Title: deoB (Phosphopentomutase) in Staphylococcus aureus

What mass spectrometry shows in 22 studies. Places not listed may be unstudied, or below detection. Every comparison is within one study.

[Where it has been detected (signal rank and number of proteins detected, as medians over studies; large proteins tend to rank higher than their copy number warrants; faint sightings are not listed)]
* cultured cells  rank 190 of 1300 (21 studies, middle half 140 to 350)

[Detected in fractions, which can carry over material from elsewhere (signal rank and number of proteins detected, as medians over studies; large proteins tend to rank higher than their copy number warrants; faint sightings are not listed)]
* cultured cells, culture medium  rank 230 of 1100 (2 studies, 89 to 360)

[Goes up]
* monensin-resistant mutant 3 vs susceptible parent strain [Staphylococcus aureus USA300 JE2 strains grown in Mueller-Hinton broth]: 1.4-fold (n=2)
* 16 h vs 3 h of growth [cells of Staphylococcus aureus USA300 LAC grown in TSB]: 2.1-fold (n=4)

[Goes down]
* cefazolin (16 µg/mL) vs untreated [Staphylococcus aureus USA300 JE2 cultures in BHI broth]: 1.5-fold (n=3)
* growth in milk vs growth on BHI [Staphylococcus aureus JE2 (MRSA) cultures grown on agar]: 1.6-fold (n=5)
* growth in milk vs growth on bovine serum [Staphylococcus aureus JE2 (MRSA) cultures grown on agar]: 2.2-fold (n=5)

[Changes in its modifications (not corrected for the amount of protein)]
* T85 phosphorylation (Q2G227): acidic pH 5.5 vs pH 7.4, wild type [Staphylococcus aureus NCTC 8325 cells]: 2.1-fold higher (n=4)
* T87 phosphorylation (Q2G227): acidic pH 5.5 vs pH 7.4, wild type [Staphylococcus aureus NCTC 8325 cells]: 2.9-fold higher (n=4)